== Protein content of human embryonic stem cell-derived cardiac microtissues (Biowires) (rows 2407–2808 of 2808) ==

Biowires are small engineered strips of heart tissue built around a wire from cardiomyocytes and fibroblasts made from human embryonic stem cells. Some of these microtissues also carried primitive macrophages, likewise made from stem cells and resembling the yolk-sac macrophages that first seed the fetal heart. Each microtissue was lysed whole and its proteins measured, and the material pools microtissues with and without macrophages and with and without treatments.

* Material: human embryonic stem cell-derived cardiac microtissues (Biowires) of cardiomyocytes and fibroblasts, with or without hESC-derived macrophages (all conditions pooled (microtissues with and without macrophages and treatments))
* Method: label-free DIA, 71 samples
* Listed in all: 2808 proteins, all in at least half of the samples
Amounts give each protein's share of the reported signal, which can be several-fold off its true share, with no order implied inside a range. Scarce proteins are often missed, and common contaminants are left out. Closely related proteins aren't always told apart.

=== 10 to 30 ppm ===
* AAAS, Aladin
* AARS2, Alanine--tRNA ligase, mitochondrial
* AASDHPPT, L-aminoadipate-semialdehyde dehydrogenase-phosphopantetheinyl transferase
* ABCB8, Mitochondrial potassium channel ATP-binding subunit
* ABHD16A, Phosphatidylserine lipase ABHD16A
* ABI1, Abl interactor 1
* ACACA, Acetyl-CoA carboxylase 1
* ACBD3, Golgi resident protein GCP60
* ACYP2, Acylphosphatase-2
* ADI1, Acireductone dioxygenase
* ADRM1, Proteasomal ubiquitin receptor ADRM1
* AGFG1, Arf-GAP domain and FG repeat-containing protein 1
* AGTPBP1, Cytosolic carboxypeptidase 1
* AHCYL1, S-adenosylhomocysteine hydrolase-like protein 1
* AKAP13, A-kinase anchor protein 13
* AKT2, RAC-beta serine/threonine-protein kinase
* AMDHD2, N-acetylglucosamine-6-phosphate deacetylase
* AMPD2, AMP deaminase 2
* ANAPC1, Anaphase-promoting complex subunit 1
* ANGPTL2, Angiopoietin-related protein 2
* ANKZF1, tRNA endonuclease ANKZF1
* ANXA4, Annexin A4
* APLP2, Amyloid beta precursor like protein 2
* APOL2, Apolipoprotein L2
* ARAF, Serine/threonine-protein kinase A-Raf
* ARF6, ADP-ribosylation factor 6
* ARHGAP10, Rho GTPase-activating protein 10
* ARHGAP17, Rho GTPase-activating protein 17
* ARIH2, E3 ubiquitin-protein ligase ARIH2
* ARMT1, Damage-control phosphatase ARMT1
* ARPP19, cAMP-regulated phosphoprotein 19
* ASCC3, Activating signal cointegrator 1 complex subunit 3
* ATG5, Autophagy protein 5
* ATG7, Ubiquitin-like modifier-activating enzyme ATG7
* ATM, Serine-protein kinase ATM
* ATP2C1, Calcium-transporting ATPase type 2C member 1
* ATP6AP1, V-type proton ATPase subunit S1
* ATP6V1D, V-type proton ATPase subunit D
* ATXN2L, Ataxin-2-like protein
* BCAP31, B-cell receptor-associated protein 31
* BIRC6, Dual E2 ubiquitin-conjugating enzyme/E3 ubiquitin-protein ligase BIRC6
* BPHL, Serine hydrolase BPHL
* BRCC3, Lys-63-specific deubiquitinase BRCC36
* BRD3, Bromodomain-containing protein 3
* BTN2A1, Butyrophilin subfamily 2 member A1
* CAMK2B, Calcium/calmodulin-dependent protein kinase type II subunit beta
* CAT, Catalase
* CCDC80, Coiled-coil domain-containing protein 80
* CD99, CD99 antigen
* CDC40, Pre-mRNA-processing factor 17
* CDC73, Parafibromin
* CDK1, Cyclin-dependent kinase 1
* CENPV, Centromere protein V
* CHD9, Chromodomain-helicase-DNA-binding protein 9
* CHMP6, Charged multivesicular body protein 6
* CLCN7, H(+)/Cl(-) exchange transporter 7
* COA7, Cytochrome c oxidase assembly factor 7
* COG2, Conserved oligomeric Golgi complex subunit 2
* COL5A1, Collagen alpha-1(V) chain
* COMMD4, COMM domain-containing protein 4
* COQ5, 2-methoxy-6-polyprenyl-1,4-benzoquinol methylase, mitochondrial
* COQ6, Ubiquinone biosynthesis monooxygenase COQ6, mitochondrial
* COQ9, Ubiquinone biosynthesis protein COQ9, mitochondrial
* CPSF2, Cleavage and polyadenylation specificity factor subunit 2
* CPSF3, Cleavage and polyadenylation specificity factor subunit 3
* CRIP1, Cysteine-rich protein 1
* CRTAP, Cartilage-associated protein
* CSNK2A2, Casein kinase II subunit alpha'
* CSRP1, Cysteine and glycine-rich protein 1
* CUL1, Cullin-1
* CUL5, Cullin-5
* CWC22, Pre-mRNA-splicing factor CWC22 homolog
* CYFIP1, Cytoplasmic FMR1-interacting protein 1
* CYFIP2, Cytoplasmic FMR1-interacting protein 2
* CYP27A1, Sterol 26-hydroxylase, mitochondrial
* DAB1, Disabled homolog 1
* DCAKD, Dephospho-CoA kinase domain-containing protein
* DDX54, ATP-dependent RNA helicase DDX54
* DHRS7B, Dehydrogenase/reductase SDR family member 7B
* DHX36, ATP-dependent DNA/RNA helicase DHX36
* DICER1, Endoribonuclease Dicer
* DKK3, Dickkopf-related protein 3
* DNAJC10, DnaJ homolog subfamily C member 10
* DNAJC7, DnaJ homolog subfamily C member 7
* DNPEP, Aspartyl aminopeptidase
* DOCK7, Dedicator of cytokinesis protein 7
* DPM3, Dolichol-phosphate mannosyltransferase subunit 3
* DPYD, Dihydropyrimidine dehydrogenase [NADP(+)]
* DRG2, Developmentally-regulated GTP-binding protein 2
* DTNA, Dystrobrevin alpha
* DYNC1LI2, Cytoplasmic dynein 1 light intermediate chain 2
* DYNLT1, Dynein light chain Tctex-type 1
* EBNA1BP2, Probable rRNA-processing protein EBP2
* EEF1E1, Eukaryotic translation elongation factor 1 epsilon-1
* EIF2AK2, Interferon-induced, double-stranded RNA-activated protein kinase
* EMC10, ER membrane protein complex subunit 10
* ENG, Endoglin
* EPB41L2, Band 4.1-like protein 2
* EPN1, Epsin-1
* EPS15L1, Epidermal growth factor receptor substrate 15-like 1
* ERGIC3, Endoplasmic reticulum-Golgi intermediate compartment protein 3
* EXOC2, Exocyst complex component 2
* EXOC4, Exocyst complex component 4
* EXOSC9, Exosome complex component RRP45
* FABP4, Fatty acid-binding protein, adipocyte
* FAM210B, Protein FAM210B, mitochondrial
* FARS2, Phenylalanine--tRNA ligase, mitochondrial
* FBLIM1, Filamin-binding LIM protein 1
* FDX1, Adrenodoxin, mitochondrial
* FHIT, Bis(5'-adenosyl)-triphosphatase
* FHOD3, FH1/FH2 domain-containing protein 3
* FKBP11, Peptidyl-prolyl cis-trans isomerase FKBP11
* FMR1, Fragile X messenger ribonucleoprotein 1
* FTO, Alpha-ketoglutarate-dependent dioxygenase FTO
* FTSJ3, pre-rRNA 2'-O-ribose RNA methyltransferase FTSJ3
* FUT11, GDP-fucose protein O-fucosyltransferase 4
* GDPD1, Lysophospholipase D GDPD1
* GET4, Golgi to ER traffic protein 4 homolog
* GFUS, GDP-L-fucose synthase
* GJA1, Gap junction alpha-1 protein
* GMPPA, Mannose-1-phosphate guanylyltransferase regulatory subunit alpha
* GOLGB1, Golgin subfamily B member 1
* GOSR2, Golgi SNAP receptor complex member 2
* GRN, Progranulin
* GSK3B, Glycogen synthase kinase-3 beta
* GSTT2/GSTT2B, Glutathione S-transferase theta-2
* GSTZ1, Maleylacetoacetate isomerase
* GTF3C5, General transcription factor 3C polypeptide 5
* GYG1, Glycogenin-1
* HDGFL2, Hepatoma-derived growth factor-related protein 2
* HIGD2A, HIG1 domain family member 2A, mitochondrial
* HMGA2, High mobility group protein HMGI-C
* HNRNPLL, Heterogeneous nuclear ribonucleoprotein L-like
* HOMER1, Homer protein homolog 1
* HS2ST1, Heparan sulfate 2-O-sulfotransferase 1
* HSD17B11, Estradiol 17-beta-dehydrogenase 11
* HSPA4L, Heat shock 70 kDa protein 4L
* HTATSF1, 17S U2 SnRNP complex component HTATSF1
* IFI16, Gamma-interferon-inducible protein 16
* IGF2, Insulin-like growth factor 2
* IKBIP, Inhibitor of nuclear factor kappa-B kinase-interacting protein
* INPP4B, Inositol polyphosphate 4-phosphatase type II
* INTS13, Integrator complex subunit 13
* ITGA2, Integrin alpha-2
* JMJD6, Bifunctional arginine demethylase and lysyl-hydroxylase JMJD6
* KIF21A, Kinesin-like protein KIF21A
* KIF2A, Kinesin-like protein KIF2A
* KIFBP, KIF-binding protein
* LACTB2, Endoribonuclease LACTB2
* LIG3, DNA ligase 3
* LMOD1, Leiomodin-1
* LMOD2, Leiomodin-2
* LRRC57, Leucine-rich repeat-containing protein 57
* MAOB, Amine oxidase [flavin-containing] B
* MAP1S, Microtubule-associated protein 1S
* MAP2K2, Dual specificity mitogen-activated protein kinase kinase 2
* MAPK3, Mitogen-activated protein kinase 3
* MAPK8IP3, C-Jun-amino-terminal kinase-interacting protein 3
* MAPKAPK2, MAP kinase-activated protein kinase 2
* MARCKS, Myristoylated alanine-rich C-kinase substrate
* MARS2, Methionine--tRNA ligase, mitochondrial
* MECR, Enoyl-[acyl-carrier-protein] reductase, mitochondrial
* MIA3, Transport and Golgi organization protein 1 homolog
* MICAL3, [F-actin]-monooxygenase MICAL3
* MIOS, GATOR2 complex protein MIOS
* MIPEP, Mitochondrial intermediate peptidase
* MKRN2, E3 ubiquitin-protein ligase makorin-2
* MMGT1, ER membrane protein complex subunit 5
* MMS19, MMS19 nucleotide excision repair protein homolog
* MOB4, MOB-like protein phocein
* MRPL30, Large ribosomal subunit protein uL30m
* MRPL33, Large ribosomal subunit protein bL33m
* MRPL45, Large ribosomal subunit protein mL45
* MRPL51, Large ribosomal subunit protein mL51
* MRPS11, Small ribosomal subunit protein uS11m
* MRPS26, Small ribosomal subunit protein mS26
* MRPS5, Small ribosomal subunit protein uS5m
* MRRF, Ribosome-recycling factor, mitochondrial
* MSH2, DNA mismatch repair protein Msh2
* MSMO1, Methylsterol monooxygenase 1
* MTFP1, Mitochondrial fission process protein 1
* MTX3, Metaxin-3
* MYADM, Myeloid-associated differentiation marker
* MYO1D, Unconventional myosin-Id
* MYO1E, Unconventional myosin-Ie
* NADK2, NAD kinase 2, mitochondrial
* NAPG, Gamma-soluble NSF attachment protein
* NCAPG, Condensin complex subunit 3
* NCBP1, Nuclear cap-binding protein subunit 1
* NECTIN2, Nectin-2
* NEDD4L, E3 ubiquitin-protein ligase NEDD4-like
* NFKB1, Nuclear factor NF-kappa-B p105 subunit
* NFU1, NFU1 iron-sulfur cluster scaffold homolog, mitochondrial
* NLRX1, NLR family member X1
* NNMT, Nicotinamide N-methyltransferase
* NOC2L, Nucleolar complex protein 2 homolog
* NQO1, NAD(P)H dehydrogenase [quinone] 1
* NT5C, 5'(3')-deoxyribonucleotidase, cytosolic type
* NUDCD3, NudC domain-containing protein 3
* NUDT16L1, Tudor-interacting repair regulator protein
* NUDT19, Acyl-coenzyme A diphosphatase NUDT19
* NUDT6, Nucleoside diphosphate-linked moiety X motif 6
* NUP107, Nuclear pore complex protein Nup107
* NUP43, Nucleoporin Nup43
* OSBPL11, Oxysterol-binding protein-related protein 11
* PAK4, Serine/threonine-protein kinase PAK 4
* PCBD1, Pterin-4-alpha-carbinolamine dehydratase
* PCYT2, Ethanolamine-phosphate cytidylyltransferase
* PDAP1, 28 kDa heat- and acid-stable phosphoprotein
* PDCD11, Protein RRP5 homolog
* PDS5B, Sister chromatid cohesion protein PDS5 homolog B
* PDXP, Chronophin
* PES1, Pescadillo homolog
* PFDN4, Prefoldin subunit 4
* PHKA1, Phosphorylase b kinase regulatory subunit alpha, skeletal muscle isoform
* PKP1, Plakophilin-1
* PLEKHA7, Pleckstrin homology domain-containing family A member 7
* PLTP, Phospholipid transfer protein
* PLXDC2, Plexin domain-containing protein 2
* PMM2, Phosphomannomutase 2
* PNP, Purine nucleoside phosphorylase
* POGLUT1, Protein O-glucosyltransferase 1
* POGLUT3, Protein O-glucosyltransferase 3
* POLR2H, DNA-directed RNA polymerases I, II, and III subunit RPABC3
* PPAT, Amidophosphoribosyltransferase
* PPCS, Phosphopantothenate--cysteine ligase
* PPIL4, Peptidyl-prolyl cis-trans isomerase-like 4
* PPM1A, Protein phosphatase 1A
* PPM1F, Protein phosphatase 1F
* PPP1CC, Serine/threonine-protein phosphatase PP1-gamma catalytic subunit
* PPP2R5E, Serine/threonine-protein phosphatase 2A 56 kDa regulatory subunit epsilon isoform
* PPP4R1, Serine/threonine-protein phosphatase 4 regulatory subunit 1
* PPP4R3A, Serine/threonine-protein phosphatase 4 regulatory subunit 3A
* PPP6R3, Serine/threonine-protein phosphatase 6 regulatory subunit 3
* PRKAB2, 5'-AMP-activated protein kinase subunit beta-2
* PRKACB, cAMP-dependent protein kinase catalytic subunit beta
* PRKAG1, 5'-AMP-activated protein kinase subunit gamma-1
* PRP4K, Serine/threonine-protein kinase PRP4 homolog
* PRPF3, U4/U6 small nuclear ribonucleoprotein Prp3
* PTK7, Inactive tyrosine-protein kinase 7
* PTPN23, Tyrosine-protein phosphatase non-receptor type 23
* PTPRG, Receptor-type tyrosine-protein phosphatase gamma
* PTRHD1, Putative peptidyl-tRNA hydrolase PTRHD1
* PURB, Transcriptional regulator protein Pur-beta
* PWP2, Periodic tryptophan protein 2 homolog
* PXN, Paxillin
* PYCR1, Pyrroline-5-carboxylate reductase 1, mitochondrial
* RAB5C, Ras-related protein Rab-5C
* RABGAP1, Rab GTPase-activating protein 1
* RAE1, mRNA export factor RAE1
* RBM12, RNA-binding protein 12
* RBM25, RNA-binding protein 25
* RBMXL1, RNA binding motif protein, X-linked-like-1
* RCC2, Protein RCC2
* RDH13, Retinol dehydrogenase 13
* REEP6, Receptor expression-enhancing protein 6
* RFTN1, Raftlin
* RIC8A, Chaperone Ric-8A
* RNMT, mRNA cap guanine-N(7) methyltransferase
* ROCK1, Rho-associated protein kinase 1
* RPL28, Large ribosomal subunit protein eL28
* RPS15, Small ribosomal subunit protein uS19
* RPS29, Small ribosomal subunit protein uS14
* RRP12, RRP12-like protein
* SAMHD1, Deoxynucleoside triphosphate triphosphohydrolase SAMHD1
* SART1, U4/U6.U5 tri-snRNP-associated protein 1
* SCFD2, Sec1 family domain-containing protein 2
* SEC61A1, Protein transport protein Sec61 subunit alpha isoform 1
* SEC63, Translocation protein SEC63 homolog
* SEL1L, Protein sel-1 homolog 1
* SETD3, Actin-histidine N-methyltransferase
* SF3B5, Splicing factor 3B subunit 5
* SGCB, Beta-sarcoglycan
* SGSH, N-sulphoglucosamine sulphohydrolase
* SH3GLB2, Endophilin-B2
* SLC27A4, Long-chain fatty acid transport protein 4
* SLC35A4, SLC35A4 upstream open reading frame protein
* SLTM, SAFB-like transcription modulator
* SMARCA1, SWI/SNF-related matrix-associated actin-dependent regulator of chromatin subfamily A member 1
* SMC2, Structural maintenance of chromosomes protein 2
* SMTNL2, Smoothelin-like protein 2
* SNAP29, Synaptosomal-associated protein 29
* SNRNP40, U5 small nuclear ribonucleoprotein 40 kDa protein
* SOD3, Extracellular superoxide dismutase [Cu-Zn]
* SORT1, Sortilin
* SPAG7, Sperm-associated antigen 7
* SPAG9, C-Jun-amino-terminal kinase-interacting protein 4
* SPNS1, Protein spinster homolog 1
* SPTLC1, Serine palmitoyltransferase 1
* SQLE, Squalene monooxygenase
* SQSTM1, Sequestosome-1
* SRP72, Signal recognition particle subunit SRP72
* SRPRA, Signal recognition particle receptor subunit alpha
* STAT5B, Signal transducer and activator of transcription 5B
* STX5, Syntaxin-5
* STYXL2, Serine/threonine/tyrosine-interacting-like protein 2
* SYMPK, Symplekin
* SYNE2, Nesprin-2
* TAGLN2, Transgelin-2
* TBC1D4, TBC1 domain family member 4
* TBL3, Transducin beta-like protein 3
* TCEA3, Transcription elongation factor A protein 3
* TEX10, Testis-expressed protein 10
* TGFB1I1, Transforming growth factor beta-1-induced transcript 1 protein
* THOC6, THO complex subunit 6
* TIAL1, Nucleolysin TIAR
* TIMM10B, Mitochondrial import inner membrane translocase subunit Tim10 B
* TIMM9, Mitochondrial import inner membrane translocase subunit Tim9
* TMEM106B, Transmembrane protein 106B
* TMSB4X, Thymosin beta-4
* TNPO2, Transportin-2
* TNPO3, Transportin-3
* TOP2A, DNA topoisomerase 2-alpha
* TRAPPC8, Trafficking protein particle complex subunit 8
* TRIM63, E3 ubiquitin-protein ligase TRIM63
* TRIOBP, TRIO and F-actin-binding protein
* TRIP12, E3 ubiquitin-protein ligase TRIP12
* TRPM4, Transient receptor potential cation channel subfamily M member 4
* TSR1, Pre-rRNA-processing protein TSR1 homolog
* UBA5, Ubiquitin-like modifier-activating enzyme 5
* UBLCP1, Ubiquitin-like domain-containing CTD phosphatase 1
* UBTF, Nucleolar transcription factor 1
* UFC1, Ubiquitin-fold modifier-conjugating enzyme 1
* USP24, Ubiquitin carboxyl-terminal hydrolase 24
* VAMP7, Vesicle-associated membrane protein 7
* VPS13C, Intermembrane lipid transfer protein VPS13C
* VPS26B, Vacuolar protein sorting-associated protein 26B
* VPS36, Vacuolar protein-sorting-associated protein 36
* VPS41, Vacuolar protein sorting-associated protein 41 homolog
* VPS4B, Vacuolar protein sorting-associated protein 4B
* WASHC4, WASH complex subunit 4
* WDR26, WD repeat-containing protein 26
* WDR91, WD repeat-containing protein 91
* XRN2, 5'-3' exoribonuclease 2
* YY2/YY1/ZFP42, Transcription factor YY2
* ZC3HAV1, Zinc finger CCCH-type antiviral protein 1
* ZFYVE26, Zinc finger FYVE domain-containing protein 26

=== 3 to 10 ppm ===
* ADAMTS4, A disintegrin and metalloproteinase with thrombospondin motifs 4
* AP4B1, AP-4 complex subunit beta-1
* B4GALT7, Beta-1,4-galactosyltransferase 7
* BABAM1, BRISC and BRCA1-A complex member 1
* CDV3, Protein CDV3 homolog
* COX16, Cytochrome c oxidase assembly protein COX16 homolog, mitochondrial
* CTNND2, Catenin delta-2
* DERA, Deoxyribose-phosphate aldolase
* DYNLL2, Dynein light chain 2, cytoplasmic
* EGLN1, Egl nine homolog 1
* ELMO2, Engulfment and cell motility protein 2
* EPHX2, Bifunctional epoxide hydrolase 2
* FKBP15, FK506-binding protein 15
* GHITM, Growth hormone-inducible transmembrane protein
* INPP5A, Inositol polyphosphate-5-phosphatase A
* INTS3, Integrator complex subunit 3
* INTS5, Integrator complex subunit 5
* IPO4, Importin-4
* IST1, IST1 homolog
* KLC4, Kinesin light chain 4
* LDHD, Probable D-lactate dehydrogenase, mitochondrial
* LSM6, U6 snRNA-associated Sm-like protein LSm6
* M6PR, Cation-dependent mannose-6-phosphate receptor
* MATN2, Matrilin-2
* MEMO1, Protein MEMO1
* MLST8, Target of rapamycin complex subunit LST8
* MTX1, Metaxin-1
* NAA25, N-alpha-acetyltransferase 25, NatB auxiliary subunit
* NDUFAF1, Complex I intermediate-associated protein 30, mitochondrial
* NLN, Neurolysin, mitochondrial
* NOL6, Nucleolar protein 6
* NRDC, Nardilysin
* NRP2, Neuropilin-2
* NUDCD2, NudC domain-containing protein 2
* NUDT3, Diphosphoinositol polyphosphate phosphohydrolase 1
* PIN4, Peptidyl-prolyl cis-trans isomerase NIMA-interacting 4
* PMM1, Phosphomannomutase 1
* POLDIP3, Polymerase delta-interacting protein 3
* PRG4, Proteoglycan 4
* PSMG4, Proteasome assembly chaperone 4
* PXMP2, Peroxisomal membrane protein 2
* RBM26, RNA-binding protein 26
* RTN3, Reticulon-3
* SBDS, Ribosome maturation protein SBDS
* SEC24D, Protein transport protein Sec24D
* SLC12A9, Solute carrier family 12 member 9
* SLC25A22, Mitochondrial glutamate carrier 1
* SLC39A14, Metal cation symporter ZIP14
* SPEG, Striated muscle preferentially expressed protein kinase
* STAT6, Signal transducer and activator of transcription 6
* STRIP1, Striatin-interacting protein 1
* STXBP2, Syntaxin-binding protein 2
* TBC1D15, TBC1 domain family member 15
* TCOF1, Treacle protein
* TES, Testin
* TEX2, Testis-expressed protein 2
* TWF1, Twinfilin-1
* USP39, Ubiquitin carboxyl-terminal hydrolase 39
* WDR70, WD repeat-containing protein 70

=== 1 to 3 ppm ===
* CDK16, Cyclin-dependent kinase 16
* EFHD2, EF-hand domain-containing protein D2
* ERAP2, Endoplasmic reticulum aminopeptidase 2
* RFC1, Replication factor C subunit 1
* SEC61B, Protein transport protein Sec61 subunit beta
* UBR5, E3 ubiquitin-protein ligase UBR5